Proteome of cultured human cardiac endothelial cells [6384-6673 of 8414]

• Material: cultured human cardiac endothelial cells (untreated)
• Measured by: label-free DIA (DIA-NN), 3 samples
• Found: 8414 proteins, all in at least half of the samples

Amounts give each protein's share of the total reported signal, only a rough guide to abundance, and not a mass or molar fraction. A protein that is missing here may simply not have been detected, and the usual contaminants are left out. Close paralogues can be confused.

Rank	Gene	Accession	Protein	Abundance (ppm)	Detected in
6384	CASTOR2	A6NHX0	Cytosolic arginine sensor for mTORC1 subunit 2	5.2	3/3
6385	GPX7	Q96SL4	Glutathione peroxidase 7	5.1	3/3
6386	ALDH1L1/ALDH1L2	O75891	Cytosolic 10-formyltetrahydrofolate dehydrogenase	5.1	3/3
6387	REEP4	Q9H6H4	Receptor expression-enhancing protein 4	5.1	3/3
6388	C7orf25	Q9BPX7	UPF0415 protein C7orf25	5.1	3/3
6389	MAP3K20	Q9NYL2	Mitogen-activated protein kinase kinase kinase 20	5.1	3/3
6390	MED19	A0JLT2	Mediator of RNA polymerase II transcription subunit 19	5.1	3/3
6391	RGCC	Q9H4X1	Regulator of cell cycle RGCC	5.1	3/3
6392	INPP5A	Q14642	Inositol polyphosphate-5-phosphatase A	5.1	3/3
6393	GBP4	Q96PP9	Guanylate-binding protein 4	5.1	3/3
6394	SAT2	Q96F10	Thialysine N-epsilon-acetyltransferase	5.1	3/3
6395	CIAO3	Q9H6Q4	Cytosolic iron-sulfur assembly component 3	5.1	3/3
6396	ECM1	Q16610	Extracellular matrix protein 1	5.1	3/3
6397	IL17RC	Q8NAC3	Interleukin-17 receptor C	5.1	3/3
6398	MZT2A	Q6P582	Mitotic-spindle organizing protein 2A	5.1	3/3
6399	MAPKBP1	O60336	Mitogen-activated protein kinase-binding protein 1	5.1	3/3
6400	TNIP1	Q15025	TNFAIP3-interacting protein 1	5.1	3/3
6401	CERK	Q8TCT0	Ceramide kinase	5.1	3/3
6402	DCAF1	Q9Y4B6	DDB1- and CUL4-associated factor 1	5.1	3/3
6403	AFTPH	Q6ULP2	Aftiphilin	5.1	3/3
6404	MICB	Q29980	MHC class I polypeptide-related sequence B	5.1	3/3
6405	PLEK2	Q9NYT0	Pleckstrin-2	5.1	2/3
6406	MLIP	Q5VWP3	Muscular LMNA-interacting protein	5.1	2/3
6407	MAPKAP1	Q9BPZ7	Target of rapamycin complex 2 subunit MAPKAP1	5.1	3/3
6408	GMEB1	Q9Y692	Glucocorticoid modulatory element-binding protein 1	5.1	3/3
6409	TANC2	Q9HCD6	Protein TANC2	5.1	3/3
6410	MED27	Q6P2C8	Mediator of RNA polymerase II transcription subunit 27	5.1	3/3
6411	GDF6	Q6KF10	Growth/differentiation factor 6	5.1	2/3
6412	MAPKAPK3	Q16644	MAP kinase-activated protein kinase 3	5.1	3/3
6413	PRPF18	Q99633	Pre-mRNA-splicing factor 18	5	3/3
6414	CCDC186	Q7Z3E2	Coiled-coil domain-containing protein 186	5	3/3
6415	DFFB	O76075	DNA fragmentation factor subunit beta	5	3/3
6416	DHRS3	O75911	Short-chain dehydrogenase/reductase 3	5	3/3
6417	LDLR	P01130	Low-density lipoprotein receptor	5	3/3
6418	USF1	P22415	Upstream stimulatory factor 1	5	3/3
6419	HAUS5	O94927	HAUS augmin-like complex subunit 5	5	3/3
6420	CIR1	Q86X95	Corepressor interacting with RBPJ 1	5	3/3
6421	SNX13	Q9Y5W8	Sorting nexin-13	5	3/3
6422	REEP6	Q96HR9	Receptor expression-enhancing protein 6	5	3/3
6423	PGAP1	Q75T13	GPI inositol-deacylase	5	3/3
6424	GABARAPL1	Q9H0R8	Gamma-aminobutyric acid receptor-associated protein-like 1	5	3/3
6425	DCAF6	Q58WW2	DDB1- and CUL4-associated factor 6	5	3/3
6426	CCNT2	O60583	Cyclin-T2	5	3/3
6427	NEDD9	Q14511	Enhancer of filamentation 1	5	3/3
6428	CHST15	Q7LFX5	Carbohydrate sulfotransferase 15	5	2/3
6429	CCDC102A	Q96A19	Coiled-coil domain-containing protein 102A	5	3/3
6430	LETMD1	Q6P1Q0	LETM1 domain-containing protein 1	5	3/3
6431	CEP55	Q53EZ4	Centrosomal protein of 55 kDa	5	3/3
6432	INTS6	Q9UL03	Integrator complex subunit 6	5	3/3
6433	SLC25A51	Q9H1U9	Mitochondrial nicotinamide adenine dinucleotide transporter SLC25A51	5	3/3
6434	MED31	Q9Y3C7	Mediator of RNA polymerase II transcription subunit 31	5	3/3
6435	TNK2	Q07912	Activated CDC42 kinase 1	5	3/3
6436	MET	P08581	Hepatocyte growth factor receptor	5	3/3
6437	MAP3K4	Q9Y6R4	Mitogen-activated protein kinase kinase kinase 4	5	3/3
6438	CDR2	Q01850	Cerebellar degeneration-related protein 2	5	3/3
6439	HERC2	O95714	E3 ubiquitin-protein ligase HERC2	5	3/3
6440	ATF6B	Q99941	Cyclic AMP-dependent transcription factor ATF-6 beta	5	3/3
6441	AMOTL2	Q9Y2J4	Angiomotin-like protein 2	5	3/3
6442	RAPGEF6	Q8TEU7	Rap guanine nucleotide exchange factor 6	4.9	3/3
6443	KLHL42	Q9P2K6	Kelch-like protein 42	4.9	3/3
6444	FHIT	P49789	Bis(5'-adenosyl)-triphosphatase	4.9	3/3
6445	UBR3	Q6ZT12	E3 ubiquitin-protein ligase UBR3	4.9	3/3
6446	SLC35B3	Q9H1N7	Adenosine 3'-phospho 5'-phosphosulfate transporter 2	4.9	3/3
6447	RGS20	O76081	Regulator of G-protein signaling 20	4.9	3/3
6448	TBC1D9	Q6ZT07	TBC1 domain family member 9	4.9	3/3
6449	POU2F1	P14859	POU domain, class 2, transcription factor 1	4.9	3/3
6450	TAF6	P49848	Transcription initiation factor TFIID subunit 6	4.9	3/3
6451	GIMAP6	Q6P9H5	GTPase IMAP family member 6	4.9	3/3
6452	ADGRE5	P48960	Adhesion G protein-coupled receptor E5	4.9	3/3
6453	MOCS2	O96007	Molybdopterin synthase catalytic subunit	4.9	3/3
6454	NUBPL	Q8TB37	Iron-sulfur cluster transfer protein NUBPL	4.9	3/3
6455	DMWD	Q09019	Dystrophia myotonica WD repeat-containing protein	4.9	3/3
6456	YOD1	Q5VVQ6	Ubiquitin thioesterase OTU1	4.9	3/3
6457	ZDHHC6	Q9H6R6	Palmitoyltransferase ZDHHC6	4.9	3/3
6458	KRTDAP	P60985	Keratinocyte differentiation-associated protein	4.9	3/3
6459	TBC1D8B	Q0IIM8	TBC1 domain family member 8B	4.9	3/3
6460	DPP8	Q6V1X1	Dipeptidyl peptidase 8	4.9	3/3
6461	GEMIN8	Q9NWZ8	Gem-associated protein 8	4.9	3/3
6462	TNFAIP1	Q13829	BTB/POZ domain-containing adapter for CUL3-mediated RhoA degradation protein 2	4.9	3/3
6463	SULT1C4	O75897	Sulfotransferase 1C4	4.9	3/3
6464	ACTR6	Q9GZN1	Actin-related protein 6	4.9	3/3
6465	PANK2	Q9BZ23	Pantothenate kinase 2, mitochondrial	4.9	3/3
6466	PLEKHA3	Q9HB20	Pleckstrin homology domain-containing family A member 3	4.9	3/3
6467	NOTCH4	Q99466	Neurogenic locus notch homolog protein 4	4.9	3/3
6468	MDC1	Q14676	Mediator of DNA damage checkpoint protein 1	4.9	3/3
6469	SDC3	O75056	Syndecan-3	4.9	3/3
6470	MED4	Q9NPJ6	Mediator of RNA polymerase II transcription subunit 4	4.9	3/3
6471	ZDHHC14	Q8IZN3	Palmitoyltransferase ZDHHC14	4.9	3/3
6472	TEX30	Q5JUR7	Testis-expressed protein 30	4.9	3/3
6473	NEMP1	O14524	Nuclear envelope integral membrane protein 1	4.9	3/3
6474	PHKG2	P15735	Phosphorylase b kinase gamma catalytic chain, liver/testis isoform	4.9	3/3
6475	ZBTB10	Q96DT7	Zinc finger and BTB domain-containing protein 10	4.9	3/3
6476	SARM1	Q6SZW1	NAD(+) hydrolase SARM1	4.9	3/3
6477	CCDC80	Q76M96	Coiled-coil domain-containing protein 80	4.9	3/3
6478	MGMT	P16455	Methylated-DNA--protein-cysteine methyltransferase	4.9	3/3
6479	TENT4B	Q8NDF8	Terminal nucleotidyltransferase 4B	4.9	3/3
6480	NDUFV3	P56181	NADH dehydrogenase [ubiquinone] flavoprotein 3, mitochondrial	4.9	3/3
6481	FHIP1B	Q8N612	FHF complex subunit HOOK-interacting protein 1B	4.9	3/3
6482	HERC3	Q15034	Probable E3 ubiquitin-protein ligase HERC3	4.9	3/3
6483	PDGFA	P04085	Platelet-derived growth factor subunit A	4.9	3/3
6484	HDAC4	P56524	Histone deacetylase 4	4.8	3/3
6485	MTERF4	Q7Z6M4	Transcription termination factor 4, mitochondrial	4.8	3/3
6486	ALAS1	P13196	5-aminolevulinate synthase, non-specific, mitochondrial	4.8	3/3
6487	SIRT6	Q8N6T7	NAD-dependent protein deacylase sirtuin-6	4.8	3/3
6488	PBLD	P30039	Phenazine biosynthesis-like domain-containing protein	4.8	3/3
6489	FBXO11	Q86XK2	F-box only protein 11	4.8	3/3
6490	MYO19	Q96H55	Unconventional myosin-XIX	4.8	3/3
6491	THAP11	Q96EK4	THAP domain-containing protein 11	4.8	3/3
6492	SEMA4C	Q9C0C4	Semaphorin-4C	4.8	3/3
6493	CSGALNACT1	Q8TDX6	Chondroitin sulfate N-acetylgalactosaminyltransferase 1	4.8	3/3
6494	KHDC4	Q7Z7F0	KH homology domain-containing protein 4	4.8	3/3
6495	MSMO1	Q15800	Methylsterol monooxygenase 1	4.8	3/3
6496	ACAD11	Q709F0	Acyl-CoA dehydrogenase family member 11	4.8	3/3
6497	ZCRB1	Q8TBF4	Zinc finger CCHC-type and RNA-binding motif-containing protein 1	4.8	3/3
6498	FAM76B	Q5HYJ3	Protein FAM76B	4.8	3/3
6499	MED13	Q9UHV7	Mediator of RNA polymerase II transcription subunit 13	4.8	3/3
6500	NBR1	Q14596	Next to BRCA1 gene 1 protein	4.8	3/3
6501	MTHFSD	Q2M296	Methenyltetrahydrofolate synthase domain-containing protein	4.8	3/3
6502	ADCY6	O43306	Adenylate cyclase type 6	4.8	3/3
6503	TRMT6	Q9UJA5	tRNA (adenine(58)-N(1))-methyltransferase non-catalytic subunit TRM6	4.8	3/3
6504	MEF2C	Q06413	Myocyte-specific enhancer factor 2C	4.8	3/3
6505	LRRC1	Q9BTT6	Leucine-rich repeat-containing protein 1	4.8	3/3
6506	ARHGAP22	Q7Z5H3	Rho GTPase-activating protein 22	4.8	3/3
6507	POLRMT	O00411	DNA-directed RNA polymerase, mitochondrial	4.8	3/3
6508	THEMIS2	Q5TEJ8	Protein THEMIS2	4.8	3/3
6509	LRP1	Q07954	Prolow-density lipoprotein receptor-related protein 1	4.8	3/3
6510	ZBED1	O96006	E3 SUMO-protein ligase ZBED1	4.8	3/3
6511	RAB38	P57729	Ras-related protein Rab-38	4.8	3/3
6512	ZBTB21	Q9ULJ3	Zinc finger and BTB domain-containing protein 21	4.8	3/3
6513	MADD	Q8WXG6	MAP kinase-activating death domain protein	4.8	3/3
6514	ADGRA2	Q96PE1	Adhesion G protein-coupled receptor A2	4.8	3/3
6515	MARS2	Q96GW9	Methionine--tRNA ligase, mitochondrial	4.8	3/3
6516	RNF41	Q9H4P4	E3 ubiquitin-protein ligase NRDP1	4.8	3/3
6517	ALG14	Q96F25	UDP-N-acetylglucosamine transferase subunit ALG14	4.7	3/3
6518	NR2C2AP	Q86WQ0	Nuclear receptor 2C2-associated protein	4.7	3/3
6519	HACD2	Q6Y1H2	Very-long-chain (3R)-3-hydroxyacyl-CoA dehydratase 2	4.7	3/3
6520	GDPGP1	Q6ZNW5	GDP-D-glucose phosphorylase 1	4.7	3/3
6521	IFT70A/IFT70B	Q86WT1	Intraflagellar transport protein 70A	4.7	3/3
6522	DGCR8	Q8WYQ5	Microprocessor complex subunit DGCR8	4.7	3/3
6523	DHX35	Q9H5Z1	Probable ATP-dependent RNA helicase DHX35	4.7	3/3
6524	POMGNT2	Q8NAT1	Protein O-linked-mannose beta-1,4-N-acetylglucosaminyltransferase 2	4.7	3/3
6525	GLIPR1	P48060	Glioma pathogenesis-related protein 1	4.7	3/3
6526	WWC2	Q6AWC2	Protein WWC2	4.7	3/3
6527	YPEL5	P62699	Protein yippee-like 5	4.7	3/3
6528	LGALSL	Q3ZCW2	Galectin-related protein	4.7	3/3
6529	TAF9B	Q9HBM6	Transcription initiation factor TFIID subunit 9B	4.7	3/3
6530	DPYD	Q12882	Dihydropyrimidine dehydrogenase [NADP(+)]	4.7	3/3
6531	PDCD2	Q16342	Programmed cell death protein 2	4.7	3/3
6532	UBN1	Q9NPG3	Ubinuclein-1	4.7	3/3
6533	PDSS2	Q86YH6	All trans-polyprenyl-diphosphate synthase PDSS2	4.7	3/3
6534	SLC18B1	Q6NT16	MFS-type transporter SLC18B1	4.7	3/3
6535	RNF138	Q8WVD3	E3 ubiquitin-protein ligase RNF138	4.7	3/3
6536	MAPK11	Q15759	Mitogen-activated protein kinase 11	4.7	3/3
6537	ATG2A	Q2TAZ0	Autophagy-related protein 2 homolog A	4.7	3/3
6538	ULBP2	Q9BZM5	UL16-binding protein 2	4.7	3/3
6539	RSRC1	Q96IZ7	Serine/Arginine-related protein 53	4.7	3/3
6540	SLC30A5	Q8TAD4	Proton-coupled zinc antiporter SLC30A5	4.7	3/3
6541	NSMCE3	Q96MG7	Non-structural maintenance of chromosomes element 3 homolog	4.7	3/3
6542	WDHD1	O75717	WD repeat and HMG-box DNA-binding protein 1	4.7	3/3
6543	THG1L	Q9NWX6	Probable tRNA(His) guanylyltransferase	4.7	3/3
6544	AKTIP	Q9H8T0	AKT-interacting protein	4.7	3/3
6545	RBPJ	Q06330	Recombining binding protein suppressor of hairless	4.7	3/3
6546	KCTD16	Q68DU8	BTB/POZ domain-containing protein KCTD16	4.7	2/3
6547	PMF1	Q6P1K2	Polyamine-modulated factor 1	4.7	3/3
6548	WDR19	Q8NEZ3	WD repeat-containing protein 19	4.7	3/3
6549	CIB1	Q99828	Calcium and integrin-binding protein 1	4.7	3/3
6550	ATR	Q13535	Serine/threonine-protein kinase ATR	4.7	3/3
6551	ORC4	O43929	Origin recognition complex subunit 4	4.7	3/3
6552	HOOK2	Q96ED9	Protein Hook homolog 2	4.7	3/3
6553	YEATS4	O95619	YEATS domain-containing protein 4	4.7	3/3
6554	ARHGAP21	Q5T5U3	Rho GTPase-activating protein 21	4.7	3/3
6555	YAF2	Q8IY57	YY1-associated factor 2	4.6	3/3
6556	USHBP1	Q8N6Y0	Harmonin-binding protein USHBP1	4.6	3/3
6557	UGCG	Q16739	Ceramide glucosyltransferase	4.6	3/3
6558	PITPNM1	O00562	Membrane-associated phosphatidylinositol transfer protein 1	4.6	3/3
6559	ACOX2	Q99424	Peroxisomal acyl-coenzyme A oxidase 2	4.6	3/3
6560	PBX2	P40425	Pre-B-cell leukemia transcription factor 2	4.6	3/3
6561	TRAPPC14	Q8WVR3	Trafficking protein particle complex subunit 14	4.6	3/3
6562	YIPF1	Q9Y548	Protein YIPF1	4.6	3/3
6563	CSNK1G3	Q9Y6M4	Casein kinase I isoform gamma-3	4.6	3/3
6564	COQ8B	Q96D53	Atypical kinase COQ8B, mitochondrial	4.6	3/3
6565	CEP250	Q9BV73	Centrosome-associated protein CEP250	4.6	3/3
6566	SETMAR	Q53H47	Histone-lysine N-methyltransferase SETMAR	4.6	3/3
6567	C3orf38	Q5JPI3	Uncharacterized protein C3orf38	4.6	3/3
6568	TSKU	Q8WUA8	Tsukushi	4.6	3/3
6569	FBXO45	P0C2W1	F-box/SPRY domain-containing protein 1	4.6	3/3
6570	CYB561	P49447	Transmembrane ascorbate-dependent reductase CYB561	4.6	3/3
6571	BRD8	Q9H0E9	Bromodomain-containing protein 8	4.6	3/3
6572	PRKAB2	O43741	5'-AMP-activated protein kinase subunit beta-2	4.6	3/3
6573	SMG6	Q86US8	Telomerase-binding protein EST1A	4.6	3/3
6574	IFIH1	Q9BYX4	Interferon-induced helicase C domain-containing protein 1	4.6	3/3
6575	NHSL3	Q9P206	NHS-like protein 3	4.6	3/3
6576	MED9	Q9NWA0	Mediator of RNA polymerase II transcription subunit 9	4.6	3/3
6577	SLC2A10	O95528	Solute carrier family 2, facilitated glucose transporter member 10	4.6	3/3
6578	KNOP1	Q1ED39	Lysine-rich nucleolar protein 1	4.6	3/3
6579	MTX3	Q5HYI7	Metaxin-3	4.6	3/3
6580	BBS2	Q9BXC9	BBSome complex member BBS2	4.6	3/3
6581	CCDC85C	A6NKD9	Coiled-coil domain-containing protein 85C	4.6	3/3
6582	CERS1	P27544	Ceramide synthase 1	4.6	3/3
6583	DAGLB	Q8NCG7	Diacylglycerol lipase-beta	4.6	3/3
6584	ELF1	P32519	ETS-related transcription factor Elf-1	4.6	3/3
6585	MTMR3	Q13615	Phosphatidylinositol-3,5-bisphosphate 3-phosphatase MTMR3	4.6	3/3
6586	CADM1	Q9BY67	Cell adhesion molecule 1	4.5	3/3
6587	RENBP	P51606	N-acylglucosamine 2-epimerase	4.5	3/3
6588	SELENOW	P63302	Selenoprotein W	4.5	3/3
6589	MTSS2	Q765P7	Protein MTSS 2	4.5	3/3
6590	ZER1	Q7Z7L7	Protein zer-1 homolog	4.5	3/3
6591	ISG20L2	Q9H9L3	Interferon-stimulated 20 kDa exonuclease-like 2	4.5	3/3
6592	RPAP2	Q8IXW5	Putative RNA polymerase II subunit B1 CTD phosphatase RPAP2	4.5	3/3
6593	DMAC2	Q9NW81	Distal membrane-arm assembly complex protein 2	4.5	3/3
6594	UXS1	Q8NBZ7	UDP-glucuronic acid decarboxylase 1	4.5	3/3
6595	CALCOCO1	Q9P1Z2	Calcium-binding and coiled-coil domain-containing protein 1	4.5	3/3
6596	EVI5L	Q96CN4	EVI5-like protein	4.5	3/3
6597	BCL3	P20749	B-cell lymphoma 3 protein	4.5	3/3
6598	EEF1AKMT1	Q8WVE0	EEF1A lysine methyltransferase 1	4.5	3/3
6599	WDR73	Q6P4I2	Integrator complex assembly factor WDR73	4.5	3/3
6600	CPNE8	Q86YQ8	Copine-8	4.5	3/3
6601	RPUSD2	Q8IZ73	Pseudouridylate synthase RPUSD2	4.5	3/3
6602	TAX1BP1	Q86VP1	Tax1-binding protein 1	4.5	3/3
6603	CTNNAL1	Q9UBT7	Alpha-catulin	4.5	3/3
6604	XPA	P23025	DNA repair protein complementing XP-A cells	4.5	3/3
6605	UIMC1	Q96RL1	BRCA1-A complex subunit RAP80	4.5	3/3
6606	DYNC2H1	Q8NCM8	Cytoplasmic dynein 2 heavy chain 1	4.5	3/3
6607	GNA12	Q03113	Guanine nucleotide-binding protein subunit alpha-12	4.5	3/3
6608	MIB2	Q96AX9	E3 ubiquitin-protein ligase MIB2	4.5	3/3
6609	CIZ1	Q9ULV3	Cip1-interacting zinc finger protein	4.5	3/3
6610	HOXD8	P13378	Homeobox protein Hox-D8	4.5	3/3
6611	SUZ12	Q15022	Polycomb protein SUZ12	4.5	3/3
6612	PEX1	O43933	Peroxisomal ATPase PEX1	4.5	3/3
6613	CRTC3	Q6UUV7	CREB-regulated transcription coactivator 3	4.5	3/3
6614	HAUS1	Q96CS2	HAUS augmin-like complex subunit 1	4.5	3/3
6615	RXRB	P28702	Retinoic acid receptor RXR-beta	4.5	3/3
6616	ABL2	P42684	Tyrosine-protein kinase ABL2	4.5	3/3
6617	SLC35A1	P78382	CMP-sialic acid transporter	4.5	3/3
6618	DVL3	Q92997	Segment polarity protein dishevelled homolog DVL-3	4.4	3/3
6619	NEK3	P51956	Serine/threonine-protein kinase Nek3	4.4	3/3
6620	KLHDC4	Q8TBB5	Kelch domain-containing protein 4	4.4	3/3
6621	TXNDC11	Q6PKC3	Thioredoxin domain-containing protein 11	4.4	3/3
6622	TBC1D1	Q86TI0	TBC1 domain family member 1	4.4	3/3
6623	RDH10	Q8IZV5	Retinol dehydrogenase 10	4.4	3/3
6624	MFSD8	Q8NHS3	Major facilitator superfamily domain-containing protein 8	4.4	3/3
6625	MCTP1	Q6DN14	Multiple C2 and transmembrane domain-containing protein 1	4.4	3/3
6626	STOML1	Q9UBI4	Stomatin-like protein 1	4.4	3/3
6627	REXO4	Q9GZR2	RNA exonuclease 4	4.4	3/3
6628	ST3GAL2	Q16842	CMP-N-acetylneuraminate-beta-galactosamide-alpha-2,3-sialyltransferase 2	4.4	3/3
6629	AQP1	P29972	Aquaporin-1	4.4	3/3
6630	LRRC8E	Q6NSJ5	Volume-regulated anion channel subunit LRRC8E	4.4	3/3
6631	NPHP3	Q7Z494	Nephrocystin-3	4.4	3/3
6632	CARNMT1	Q8N4J0	Carnosine N-methyltransferase	4.4	3/3
6633	RASAL3	Q86YV0	RAS protein activator like-3	4.4	2/3
6634	RFX2	P48378	DNA-binding protein RFX2	4.4	3/3
6635	PPP1R3D	O95685	Protein phosphatase 1 regulatory subunit 3D	4.4	3/3
6636	LATS2	Q9NRM7	Serine/threonine-protein kinase LATS2	4.4	3/3
6637	DNM1	Q05193	Dynamin-1	4.4	2/3
6638	SNX30	Q5VWJ9	Sorting nexin-30	4.4	3/3
6639	SLC25A16	P16260	Solute carrier family 25 member 16	4.4	3/3
6640	CWC25	Q9NXE8	Pre-mRNA-splicing factor CWC25 homolog	4.4	3/3
6641	TXLNG	Q9NUQ3	Gamma-taxilin	4.4	3/3
6642	CACNB3	P54284	Voltage-dependent L-type calcium channel subunit beta-3	4.4	3/3
6643	POLR3G	O15318	DNA-directed RNA polymerase III subunit RPC7	4.4	3/3
6644	B9D1	Q9UPM9	B9 domain-containing protein 1	4.4	3/3
6645	GAB2	Q9UQC2	GRB2-associated-binding protein 2	4.4	3/3
6646	KBTBD4	Q9NVX7	Kelch repeat and BTB domain-containing protein 4	4.4	3/3
6647	KCTD17	Q8N5Z5	BTB/POZ domain-containing protein KCTD17	4.4	3/3
6648	STARD7	Q9NQZ5	StAR-related lipid transfer protein 7, mitochondrial	4.4	3/3
6649	POLD3	Q15054	DNA polymerase delta subunit 3	4.4	3/3
6650	ZNG1F/ZNG1A	Q4V339	Zinc-regulated GTPase metalloprotein activator 1F	4.4	3/3
6651	ENO3	P13929	Beta-enolase	4.4	3/3
6652	ZMYM2	Q9UBW7	Zinc finger MYM-type protein 2	4.4	3/3
6653	DESI2	Q9BSY9	Deubiquitinase DESI2	4.4	3/3
6654	TPST1	O60507	Protein-tyrosine sulfotransferase 1	4.4	3/3
6655	PARL	Q9H300	Presenilin-associated rhomboid-like protein, mitochondrial	4.4	3/3
6656	DNAJC30	Q96LL9	DnaJ homolog subfamily C member 30, mitochondrial	4.4	3/3
6657	LRCH2	Q5VUJ6	Leucine-rich repeat and calponin homology domain-containing protein 2	4.4	3/3
6658	KNTC1	P50748	Kinetochore-associated protein 1	4.3	3/3
6659	NBEA	Q8NFP9	Neurobeachin	4.3	3/3
6660	FERRY3	Q9NQ89	Ferry endosomal RAB5 effector complex subunit 3	4.3	3/3
6661	NLRP2	Q9NX02	NACHT, LRR and PYD domains-containing protein 2	4.3	3/3
6662	SPRYD3	Q8NCJ5	SPRY domain-containing protein 3	4.3	3/3
6663	SLC20A1	Q8WUM9	Sodium-dependent phosphate transporter 1	4.3	3/3
6664	ACTMAP	Q5BKX5	Actin maturation protease	4.3	3/3
6665	CNOT8	Q9UFF9	CCR4-NOT transcription complex subunit 8	4.3	3/3
6666	RTKN	Q9BST9	Rhotekin	4.3	3/3
6667	GNPTAB	Q3T906	N-acetylglucosamine-1-phosphotransferase subunits alpha/beta	4.3	3/3
6668	FBXL12	Q9NXK8	F-box/LRR-repeat protein 12	4.3	3/3
6669	RGPD1/RGPD2	P0DJD0	RANBP2-like and GRIP domain-containing protein 1	4.3	3/3
6670	CDYL	Q9Y232	Chromodomain Y-like protein	4.3	3/3
6671	SMIM8	Q96KF7	Small integral membrane protein 8	4.3	3/3
6672	POLR3K	Q9Y2Y1	DNA-directed RNA polymerase III subunit RPC10	4.3	3/3
6673	PRKCE	Q02156	Protein kinase C epsilon type	4.3	3/3